Title: Oryza sativa Expressed protein (OSJNBb0021G19.8)

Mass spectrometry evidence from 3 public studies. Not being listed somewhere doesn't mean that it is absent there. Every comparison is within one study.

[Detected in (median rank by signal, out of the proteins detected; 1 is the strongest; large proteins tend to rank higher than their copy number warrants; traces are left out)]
seed | no. 880 of 6000 (1 study)
leaf | no. 3900 of 7800 (3 studies, 2500 to 4800)

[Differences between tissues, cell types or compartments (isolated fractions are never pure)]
Oryza sativa | seed vs leaf | 4.3-fold higher (n=3)